**TIC56 – Protein TIC 56, chloroplastic, Arabidopsis thaliana**

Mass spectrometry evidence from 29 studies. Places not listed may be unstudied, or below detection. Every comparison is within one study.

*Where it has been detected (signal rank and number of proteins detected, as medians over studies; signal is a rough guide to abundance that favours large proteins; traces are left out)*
leaf | rank 1500 of 3200 (3 studies, 1300 to 1600)
seedling | rank 2000 of 4700 (11 studies, middle half 1800 to 2700)
shoot | rank 2000 of 4100 (4 studies, 1100 to 2100)
whole plant | rank 2800 of 6500 (3 studies, 1600 to 3800)
leaf epidermis | rank 2100 of 3700 (1 study)
seed | rank 3400 of 7800 (1 study)

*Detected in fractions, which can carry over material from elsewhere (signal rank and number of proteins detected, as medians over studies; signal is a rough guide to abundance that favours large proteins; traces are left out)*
inflorescence, nuclei-enriched extract | rank 470 of 3200 (1 study)
leaf, chloroplasts | rank 320 of 1400 (1 study)

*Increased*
leaves of 28-day-old Arabidopsis thaliana plants; pNHP1 line vs wild type: 14x (n=3)
leaves of 28-day-old Arabidopsis thaliana plants; pNHP2 line vs wild type: 15x (n=3)

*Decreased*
seedlings of Arabidopsis thaliana Col-0; 150 mM NaCl for 2 days vs untreated, in Col-0: 4.1x (n=3)
6-day-old Arabidopsis thaliana Col-0 seedlings; lincomycin vs untreated, in Col-0: quantified only in Col-0 control (n=3)
Arabidopsis thaliana Col-0 plants; carbon starvation vs control with carbon: 2.1x (n=4)
Arabidopsis thaliana Col-0 plants; nitrogen starvation vs control with nitrogen: 3x (n=4)
Arabidopsis thaliana plants; nitrogen starvation vs control with nitrogen, in atg5 knockout: 2.1x (n=4)
Arabidopsis thaliana plants; nitrogen starvation vs control with nitrogen, in atg7 knockout: 1.7x (n=4)
Arabidopsis thaliana plants; nitrogen starvation vs control with nitrogen, in atg8 nine-gene mutant: 1.8x (n=4)

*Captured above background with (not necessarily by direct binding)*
streptavidin pull-downs of biotinylated proteins from leaves of Arabidopsis thaliana plants; Tic22-TurboID vs no TurboID, Col-0, normal light: 7x (n=3)
streptavidin pull-downs from biotin-treated rhm1-1 mutant seedlings expressing TurboID-YFP-LTI6b vs streptavidin pull-downs from biotin-treated rhm1-1 mutant seedlings without TurboID construct; TurboID-YFP-LTI6b pull-down vs untagged rhm1-1 background: 5x (n=3)
streptavidin pull-downs from biotin-treated Arabidopsis thaliana seedlings expressing TurboID fusions; RSB-TurboID pull-down vs YFP-TurboID control: 2x (n=3)